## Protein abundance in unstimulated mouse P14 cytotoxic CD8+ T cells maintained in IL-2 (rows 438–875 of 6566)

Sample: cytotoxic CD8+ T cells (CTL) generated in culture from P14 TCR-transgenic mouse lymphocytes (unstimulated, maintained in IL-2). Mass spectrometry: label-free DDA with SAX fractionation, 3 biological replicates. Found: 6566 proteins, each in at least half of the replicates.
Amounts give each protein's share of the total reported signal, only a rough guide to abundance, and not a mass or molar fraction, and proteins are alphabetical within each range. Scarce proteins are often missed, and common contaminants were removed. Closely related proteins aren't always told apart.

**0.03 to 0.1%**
Gene name	Protein
Acsl4	Long-chain-fatty-acid--CoA ligase 4
Aldh9a1	4-trimethylaminobutyraldehyde dehydrogenase
Anp32b	Acidic leucine-rich nuclear phosphoprotein 32 family member B
Ap2b1	AP-2 complex subunit beta
Aprt	Adenine phosphoribosyltransferase
Arcn1	Coatomer subunit delta
Atp5f1c	ATP synthase F(1) complex subunit gamma, mitochondrial
Atp5po	ATP synthase peripheral stalk subunit OSCP, mitochondrial
Baz1b	Tyrosine-protein kinase BAZ1B
Bola2	BolA-like protein 2
Bub3	Mitotic checkpoint protein BUB3
Casp8	Caspase-8
Copb2	Coatomer subunit beta'
Coro7	Coronin-7
Cox5a	Cytochrome c oxidase subunit 5A, mitochondrial
Dbnl	Drebrin-like protein
Ddost	Dolichyl-diphosphooligosaccharide--protein glycosyltransferase 48 kDa subunit
Ddx18	ATP-dependent RNA helicase DDX18
Ddx39b	Spliceosome RNA helicase Ddx39b
Dhx15	ATP-dependent RNA helicase DHX15
Dnaja1	DnaJ homolog subfamily A member 1
Eif2s1	Eukaryotic translation initiation factor 2 subunit 1
Eif2s2	Eukaryotic translation initiation factor 2 subunit 2
Eif3f	Eukaryotic translation initiation factor 3 subunit F
Eif3h	Eukaryotic translation initiation factor 3 subunit H
Eif3l	Eukaryotic translation initiation factor 3 subunit L
Erap1	Endoplasmic reticulum aminopeptidase 1
Etfa	Electron transfer flavoprotein subunit alpha, mitochondrial
Etfb	Electron transfer flavoprotein subunit beta
Fabp5	Fatty acid-binding protein 5
Fdps	Farnesyl pyrophosphate synthase
Fkbp3	Peptidyl-prolyl cis-trans isomerase FKBP3
Fubp1	Far upstream element-binding protein 1
Galk1	Galactokinase
Gbp3	Guanylate-binding protein 3
Gbp6	Guanylate-binding protein 6
Gmfg	Glia maturation factor gamma
Hdlbp	Vigilin
Hmgcs1	Hydroxymethylglutaryl-CoA synthase, cytoplasmic
Hsd17b10	3-hydroxyacyl-CoA dehydrogenase type-2
Iars1	Isoleucine--tRNA ligase, cytoplasmic
Idi1	Isopentenyl-diphosphate Delta-isomerase 1
Iigp1	Interferon-inducible GTPase 1
Inpp5d	Phosphatidylinositol 3,4,5-trisphosphate 5-phosphatase 1
Kpna3	Importin subunit alpha-4
Larp1	La-related protein 1
Lars1	Leucine--tRNA ligase, cytoplasmic
Lbr	Delta(14)-sterol reductase LBR
Lig1	DNA ligase 1
Lonp1	Lon protease homolog, mitochondrial
Lrrfip1	Leucine-rich repeat flightless-interacting protein 1
Mars1	Methionine--tRNA ligase, cytoplasmic
Mat2a	S-adenosylmethionine synthase isoform type-2
Mdh1	Malate dehydrogenase, cytoplasmic
Me2	NAD-dependent malic enzyme, mitochondrial
Mtpn	Myotrophin
Nap1l4	Nucleosome assembly protein 1-like 4
Nfkb1	Nuclear factor NF-kappa-B p105 subunit
Nono	Non-POU domain-containing octamer-binding protein
Nop2	28S rRNA (cytosine-C(5))-methyltransferase
Nsfl1c	NSFL1 cofactor p47
Nsun2	RNA cytosine C(5)-methyltransferase NSUN2
Nucb1	Nucleobindin-1
Ostf1	Osteoclast-stimulating factor 1
Pfkl	ATP-dependent 6-phosphofructokinase, liver type
Pgd	6-phosphogluconate dehydrogenase, decarboxylating
Pgm1	Phosphoglucomutase-1
Pnp	Purine nucleoside phosphorylase
Prdx2	Peroxiredoxin-2
Prdx4	Peroxiredoxin-4
Psma3	Proteasome subunit alpha type-3
Psmc2	26S proteasome regulatory subunit 7
Psmc3	26S proteasome regulatory subunit 6A
Psmc5	26S proteasome regulatory subunit 8
Qars1	Glutamine--tRNA ligase
Rab11b/Rab11a	Ras-related protein Rab-11B
Rab1b	Ras-related protein Rab-1B
Rasal3	RAS protein activator like-3
Rbbp4	Histone-binding protein RBBP4
Rhoa	Transforming protein RhoA
Rpl10/Rpl10l	Large ribosomal subunit protein uL16
Rpl19	Large ribosomal subunit protein eL19
Rpl34	Large ribosomal subunit protein eL34
Rpl36a	Large ribosomal subunit protein eL42
Rps13	Small ribosomal subunit protein uS15
Rps5	Small ribosomal subunit protein uS7
Rrm1	Ribonucleoside-diphosphate reductase large subunit
Rsl1d1	Ribosomal L1 domain-containing protein 1
Ruvbl1	RuvB-like 1
Ruvbl2	RuvB-like 2
Septin1	Septin-1
Sf3b2	Splicing factor 3B subunit 2
Slc25a3	Solute carrier family 25 member 3
Slc25a4	ADP/ATP translocase 1
Smarca5	SWI/SNF-related matrix-associated actin-dependent regulator of chromatin subfamily A member 5
Smchd1	Structural maintenance of chromosomes flexible hinge domain-containing protein 1
Snrpd1	Small nuclear ribonucleoprotein Sm D1
Snrpd2	Small nuclear ribonucleoprotein Sm D2
Snrpd3	Small nuclear ribonucleoprotein Sm D3
Srm	Spermidine synthase
Srp72	Signal recognition particle subunit SRP72
Srsf2	Serine/arginine-rich splicing factor 2
Srsf7	Serine/arginine-rich splicing factor 7
Ssrp1	FACT complex subunit SSRP1
Strap	Serine-threonine kinase receptor-associated protein
Sub1	Activated RNA polymerase II transcriptional coactivator p15
Supt16h	FACT complex subunit SPT16
Taldo1	Transaldolase
Tars1	Threonine--tRNA ligase 1, cytoplasmic
Tnpo1	Transportin-1
Tra2b	Transformer-2 protein homolog beta
Tufm	Elongation factor Tu, mitochondrial
Uba2	SUMO-activating enzyme subunit 2
Ube2i	SUMO-conjugating enzyme UBC9
Ube2l3	Ubiquitin-conjugating enzyme E2 L3
Ube2n	Ubiquitin-conjugating enzyme E2 N
Ufm1	Ubiquitin-fold modifier 1
Uggt1	UDP-glucose:glycoprotein glucosyltransferase 1
Upf1	Regulator of nonsense transcripts 1
Ywhag	14-3-3 protein gamma
Ywhaq	14-3-3 protein theta

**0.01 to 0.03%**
Gene	Protein
Abcf1	ATP-binding cassette sub-family F member 1
Acaa1a/Acaa1b	3-ketoacyl-CoA thiolase A, peroxisomal
Acaa2	3-ketoacyl-CoA thiolase, mitochondrial
Acaca	Acetyl-CoA carboxylase 1
Acadvl	Very long-chain specific acyl-CoA dehydrogenase, mitochondrial
Acat1	Acetyl-CoA acetyltransferase, mitochondrial
Acat2	Acetyl-CoA acetyltransferase, cytosolic
Acin1	Apoptotic chromatin condensation inducer in the nucleus
Actr1a	Alpha-centractin
Adh5	Alcohol dehydrogenase class-3
Adsl	Adenylosuccinate lyase
Adss2	Adenylosuccinate synthetase isozyme 2
Aimp1	Aminoacyl tRNA synthase complex-interacting multifunctional protein 1
Aimp2	Aminoacyl tRNA synthase complex-interacting multifunctional protein 2
Aldoc	Fructose-bisphosphate aldolase C
Alyref	THO complex subunit 4
Ankrd44	Serine/threonine-protein phosphatase 6 regulatory ankyrin repeat subunit B
Anp32e	Acidic leucine-rich nuclear phosphoprotein 32 family member E
Anxa1	Annexin A1
Anxa11	Annexin A11
Anxa5	Annexin A5
Anxa7	Annexin A7
Ap1b1	AP-1 complex subunit beta-1
Ap2a1	AP-2 complex subunit alpha-1
Ap2a2	AP-2 complex subunit alpha-2
Apobec3	DNA dC->dU-editing enzyme APOBEC-3
Arf6	ADP-ribosylation factor 6
Arhgap45	Rho GTPase-activating protein 45
Arpc3	Actin-related protein 2/3 complex subunit 3
Arpc5	Actin-related protein 2/3 complex subunit 5
Ass1	Argininosuccinate synthase
Atox1	Copper transport protein ATOX1
Atp5f1d	ATP synthase F(1) complex subunit delta, mitochondrial
Atxn2l	Ataxin-2-like protein
B2m	Beta-2-microglobulin
Birc6	Dual E2 ubiquitin-conjugating enzyme/E3 ubiquitin-protein ligase BIRC6
Blmh	Bleomycin hydrolase
Bsg	Basigin
Bzw1	eIF5-mimic protein 2
C1qbp	Complement component 1 Q subcomponent-binding protein, mitochondrial
Cacybp	Calcyclin-binding protein
Capn1	Calpain-1 catalytic subunit
Casp3	Caspase-3
Cast	Calpastatin
Cbx3	Chromobox protein homolog 3
Ccdc88b	Coiled-coil domain-containing protein 88B
Cd47	Leukocyte surface antigen CD47
Cd48	CD48 antigen
Cdc37	Hsp90 co-chaperone Cdc37
Cdk1	Cyclin-dependent kinase 1
Chordc1	Cysteine and histidine-rich domain-containing protein 1
Ckap5	Cytoskeleton-associated protein 5
Cmpk1	UMP-CMP kinase
Cnn2	Calponin-2
Cnp	2',3'-cyclic-nucleotide 3'-phosphodiesterase
Cope	Coatomer subunit epsilon
Cops4	COP9 signalosome complex subunit 4
Cox4i1	Cytochrome c oxidase subunit 4 isoform 1, mitochondrial
Cox6b1	Cytochrome c oxidase subunit 6B1
Cpne1	Copine-1
Crip1	Cysteine-rich protein 1
Csde1	Cold shock domain-containing protein E1
Csk	Tyrosine-protein kinase CSK
Cyfip2	Cytoplasmic FMR1-interacting protein 2
Dbi	Acyl-CoA-binding protein
Dctn1	Dynactin subunit 1
Dctn2	Dynactin subunit 2
Ddx17	Probable ATP-dependent RNA helicase DDX17
Ddx19a	ATP-dependent RNA helicase DDX19A
Ddx46	Probable ATP-dependent RNA helicase DDX46
Ddx49	Probable ATP-dependent RNA helicase DDX49
Ddx6	Probable ATP-dependent RNA helicase DDX6
Diaph1	Protein diaphanous homolog 1
Dkc1	H/ACA ribonucleoprotein complex subunit DKC1
Dld	Dihydrolipoyl dehydrogenase, mitochondrial
Dnaja2	DnaJ homolog subfamily A member 2
Dnajc8	DnaJ homolog subfamily C member 8
Dnm2	Dynamin-2
Dock10	Dedicator of cytokinesis protein 10
Dock8	Dedicator of cytokinesis protein 8
Dpp3	Dipeptidyl peptidase 3
Ecpas	Proteasome adapter and scaffold protein ECM29
Edc4	Enhancer of mRNA-decapping protein 4
Ehd1	EH domain-containing protein 1
Eif3e	Eukaryotic translation initiation factor 3 subunit E
Eif3g	Eukaryotic translation initiation factor 3 subunit G
Eif3j1/Eif3j2	Eukaryotic translation initiation factor 3 subunit J-A
Eif3m	Eukaryotic translation initiation factor 3 subunit M
Eif4b	Eukaryotic translation initiation factor 4B
Eif4h	Eukaryotic translation initiation factor 4H
Eif5b	Eukaryotic translation initiation factor 5B
Elmo1	Engulfment and cell motility protein 1
Epn1	Epsin-1
Eppk1	Epiplakin
Erh	Enhancer of rudimentary homolog
Esd	S-formylglutathione hydrolase
Evl	Ena/VASP-like protein
Fam107b	Protein FAM107B
FAM120A	Constitutive coactivator of PPAR-gamma-like protein 1
Fam162a	Protein FAM162A
Farsb	Phenylalanine--tRNA ligase beta subunit
Fh	Fumarate hydratase, mitochondrial
Fkbp1a	Peptidyl-prolyl cis-trans isomerase FKBP1A
Fkbp5	Peptidyl-prolyl cis-trans isomerase FKBP5
Flii	Protein flightless-1 homolog
Fnbp1	Formin-binding protein 1
G3bp2	Ras GTPase-activating protein-binding protein 2
G6pdx	Glucose-6-phosphate 1-dehydrogenase X
Gbp2	Guanylate-binding protein 2
Gcn1	Stalled ribosome sensor GCN1
Gimap7	GTPase, IMAP family member 7
Glrx3	Glutaredoxin-3
Glud1	Glutamate dehydrogenase 1, mitochondrial
Gnl3	Guanine nucleotide-binding protein-like 3
Got1	Aspartate aminotransferase, cytoplasmic
Gpd2	Glycerol-3-phosphate dehydrogenase, mitochondrial
Grb2	Growth factor receptor-bound protein 2
Grk2	Beta-adrenergic receptor kinase 1
Gsn	Gelsolin
Gsr	Glutathione reductase, mitochondrial
Gstp1	Glutathione S-transferase P 1
H2-Q7/H2-Q9	H-2 class I histocompatibility antigen, Q7 alpha chain
H2az2/H2az1	Histone H2A.V
Hadhb	Trifunctional enzyme subunit beta, mitochondrial
Hars1	Histidine--tRNA ligase, cytoplasmic
Hcfc1	Host cell factor 1
Hdac1	Histone deacetylase 1
Hdgf	Hepatoma-derived growth factor
Hnrnpdl	Heterogeneous nuclear ribonucleoprotein D-like
Hnrnpul2	Heterogeneous nuclear ribonucleoprotein U-like protein 2
Hp1bp3	Heterochromatin protein 1-binding protein 3
Hspa14	Heat shock 70 kDa protein 14
Idh3a	Isocitrate dehydrogenase [NAD] subunit alpha, mitochondrial
Ifi35	Interferon-induced 35 kDa protein homolog
Ifitm3	Interferon-induced transmembrane protein 3
Ilf2	Interleukin enhancer-binding factor 2
Immt	MICOS complex subunit Mic60
Impdh1	Inosine-5'-monophosphate dehydrogenase 1
Iqgap2	Ras GTPase-activating-like protein IQGAP2
Irgm1	Immunity-related GTPase family M protein 1
Kcnab2	Voltage-gated potassium channel subunit beta-2
Khdrbs1	KH domain-containing, RNA-binding, signal transduction-associated protein 1
Kif5b	Kinesin-1 heavy chain
Kpna4	Importin subunit alpha-3
Lap3	Cytosol aminopeptidase
Lasp1	LIM and SH3 domain protein 1
Lgals3bp	Galectin-3-binding protein
Lman2	Vesicular integral-membrane protein VIP36
Lnpep	Leucyl-cystinyl aminopeptidase
Lrrc8c	Volume-regulated anion channel subunit LRRC8C
Luc7l2	Putative RNA-binding protein Luc7-like 2
Macf1	Microtubule-actin cross-linking factor 1, isoforms 1/2/3/4
Magoh/Magohb	Protein mago nashi homolog
Map2k1	Dual specificity mitogen-activated protein kinase kinase 1
Mapk1	Mitogen-activated protein kinase 1
Mrpl13	Large ribosomal subunit protein uL13m
Mrto4	mRNA turnover protein 4 homolog
Mta2	Metastasis-associated protein MTA2
Mtap	S-methyl-5'-thioadenosine phosphorylase
Mtco2	Cytochrome c oxidase subunit 2
Mtrex	Exosome RNA helicase MTR4
Naa15	N-alpha-acetyltransferase 15, NatA auxiliary subunit
Nampt	Nicotinamide phosphoribosyltransferase
Nans	N-acetylneuraminate-9-phosphate synthase
Nars1	Asparagine--tRNA ligase, cytoplasmic
Nasp	Nuclear autoantigenic sperm protein
Ncapd2	Condensin complex subunit 1
Ndufs1	NADH-ubiquinone oxidoreductase 75 kDa subunit, mitochondrial
Ndufv1	NADH dehydrogenase [ubiquinone] flavoprotein 1, mitochondrial
Nolc1	Nucleolar and coiled-body phosphoprotein 1
Npepps	Puromycin-sensitive aminopeptidase
Npm3	Nucleoplasmin-3
Nudc	Nuclear migration protein nudC
Nup50	Nuclear pore complex protein Nup50
Nup93	Nuclear pore complex protein Nup93
Nup98	Nuclear pore complex protein Nup98-Nup96
Oas3	2'-5'-oligoadenylate synthase 3
Oat	Ornithine aminotransferase, mitochondrial
Ogdh	2-oxoglutarate dehydrogenase complex component E1
Ogt	UDP-N-acetylglucosamine--peptide N-acetylglucosaminyltransferase 110 kDa subunit
Otub1	Ubiquitin thioesterase OTUB1
Pafah1b1	Platelet-activating factor acetylhydrolase IB subunit beta
Parp1	Poly [ADP-ribose] polymerase 1
Pdcd11	Protein RRP5 homolog
Pdha1	Pyruvate dehydrogenase E1 component subunit alpha, somatic form, mitochondrial
Pdlim1	PDZ and LIM domain protein 1
Pds5a	Sister chromatid cohesion protein PDS5 homolog A
Pgls	6-phosphogluconolactonase
Plaa	Phospholipase A-2-activating protein
Polr2a	DNA-directed RNA polymerase II subunit RPB1
Ppid	Peptidyl-prolyl cis-trans isomerase D
Ppp1r7	Protein phosphatase 1 regulatory subunit 7
Ppp2cb	Serine/threonine-protein phosphatase 2A catalytic subunit beta isoform
Ppp2r2a	Serine/threonine-protein phosphatase 2A 55 kDa regulatory subunit B alpha isoform
Ppp6r1	Serine/threonine-protein phosphatase 6 regulatory subunit 1
Prdx3	Thioredoxin-dependent peroxide reductase, mitochondrial
Prf1	Perforin-1
Prkcsh	Glucosidase 2 subunit beta
Prps1	Ribose-phosphate pyrophosphokinase 1
Prrc2c	Protein PRRC2C
Psmb2	Proteasome subunit beta type-2
Psmb4	Proteasome subunit beta type-4
Psmb8	Proteasome subunit beta type-8
Psmc1	26S proteasome regulatory subunit 4
Psmc4	26S proteasome regulatory subunit 6B
Psmd13	26S proteasome non-ATPase regulatory subunit 13
Psmd3	26S proteasome non-ATPase regulatory subunit 3
Psmd4	26S proteasome non-ATPase regulatory subunit 4
Psmd6	26S proteasome non-ATPase regulatory subunit 6
Ptbp3	Polypyrimidine tract-binding protein 3
Ptpn6	Tyrosine-protein phosphatase non-receptor type 6
Puf60	Poly(U)-binding-splicing factor PUF60
Pygb	Glycogen phosphorylase, brain form
Rab6a	Ras-related protein Rab-6A
Rad23b	UV excision repair protein RAD23 homolog B
Raly	RNA-binding protein Raly
Raver1	Ribonucleoprotein PTB-binding 1
Rbm14	RNA-binding protein 14
Rbm39	RNA-binding protein 39
Rcc1	Regulator of chromosome condensation
Rcsd1	CapZ-interacting protein
Rhog	Rho-related GTP-binding protein RhoG
Rpa1	Replication protein A 70 kDa DNA-binding subunit
Rpl21	Large ribosomal subunit protein eL21
Rpl22l1	Ribosomal protein eL22-like 1
Rpl28	Large ribosomal subunit protein eL28
Rpl32	Large ribosomal subunit protein eL32
Rps15	Small ribosomal subunit protein uS19
Rps21	Small ribosomal subunit protein eS21
Rps23	Small ribosomal subunit protein uS12
Rps28	Small ribosomal subunit protein eS28
Rps6ka1	Ribosomal protein S6 kinase alpha-1
Rrm2	Ribonucleoside-diphosphate reductase subunit M2
Rtcb	RNA-splicing ligase RtcB homolog
RTRAF	RNA transcription, translation and transport factor protein
S100a11	Protein S100-A11
Sae1	SUMO-activating enzyme subunit 1
Safb2	Scaffold attachment factor B2
Sar1b	Small COPII coat GTPase SAR1B
Sarnp	SAP domain-containing ribonucleoprotein
Sars1	Serine--tRNA ligase, cytoplasmic
Sash3	SAM and SH3 domain-containing protein 3
Scfd1	Sec1 family domain-containing protein 1
Sdf2l1	Stromal cell-derived factor 2-like protein 1
Sec23b	Protein transport protein Sec23B
Sec31a	Protein transport protein Sec31A
Sema4d	Semaphorin-4D
Sephs1	Selenide, water dikinase 1
Septin2	Septin-2
Septin6	Septin-6
Sf3a3	Splicing factor 3A subunit 3
Sfxn1	Sideroflexin-1
Sh3bp1	SH3 domain-binding protein 1
Sh3kbp1	SH3 domain-containing kinase-binding protein 1
Shmt1	Serine hydroxymethyltransferase, cytosolic
Slc25a12	Electrogenic aspartate/glutamate antiporter SLC25A12, mitochondrial
Smarcc1	SWI/SNF complex subunit SMARCC1
Smarcc2	SWI/SNF complex subunit SMARCC2
Smc1a	Structural maintenance of chromosomes protein 1A
Smc3	Structural maintenance of chromosomes protein 3
Smc4	Structural maintenance of chromosomes protein 4
Snrnp40	U5 small nuclear ribonucleoprotein 40 kDa protein
Snrnp70	U1 small nuclear ribonucleoprotein 70 kDa
Snrpa1	U2 small nuclear ribonucleoprotein A'
Snrpb/Snrpn	Small nuclear ribonucleoprotein-associated protein B
Snu13	NHP2-like protein 1
Snx2	Sorting nexin-2
Snx5	Sorting nexin-5
Sp110	Sp110 nuclear body protein
Spn	Leukosialin
Srp68	Signal recognition particle subunit SRP68
Srrm1	Serine/arginine repetitive matrix protein 1
Srrm2	Serine/arginine repetitive matrix protein 2
Srrt	Serrate RNA effector molecule homolog
Ssr4	Translocon-associated protein subunit delta
St13	Hsc70-interacting protein
Stat3	Signal transducer and activator of transcription 3
Stmn1	Stathmin
Sugt1	Protein SGT1 homolog
Sun2	SUN domain-containing protein 2
Supt5h	Transcription elongation factor SPT5
Tapbp	Tapasin
Tbl3	Transducin beta-like protein 3
Tcea1	Transcription elongation factor A protein 1
Tcerg1	Transcription elongation regulator 1
Tes	Testin
Thrap3	Thyroid hormone receptor-associated protein 3
Timm13	Mitochondrial import inner membrane translocase subunit Tim13
Tmed10	Transmembrane emp24 domain-containing protein 10
Top1	DNA topoisomerase 1
Top2b	DNA topoisomerase 2-beta
Trap1	Heat shock protein 75 kDa, mitochondrial
Tsn	Translin
Ttll12	Tubulin--tyrosine ligase-like protein 12
Tuba1c	Tubulin alpha-1C chain
Tubb6	Tubulin beta-6 chain
Twf2	Twinfilin-2
Txnl1	Thioredoxin-like protein 1
U2af1	Splicing factor U2AF 35 kDa subunit
Ubap2l	Ubiquitin-associated protein 2-like
Uhrf1	E3 ubiquitin-protein ligase UHRF1
Umps	Uridine 5'-monophosphate synthase
Unc45a	Protein unc-45 homolog A
Uqcrc2	Cytochrome b-c1 complex subunit 2, mitochondrial
Uso1	General vesicular transport factor p115
Usp39	Ubiquitin carboxyl-terminal hydrolase 39
Usp5	Ubiquitin carboxyl-terminal hydrolase 5
Vasp	Vasodilator-stimulated phosphoprotein
Vav1	Proto-oncogene vav
Vdac3	Non-selective voltage-gated ion channel VDAC3
Vps35	Vacuolar protein sorting-associated protein 35
Vrk1	Serine/threonine-protein kinase VRK1
Was	Actin nucleation-promoting factor WAS
Wdr43	WD repeat-containing protein 43
Wnk1	Serine/threonine-protein kinase WNK1
Xpo1	Exportin-1
Zap70	Tyrosine-protein kinase ZAP-70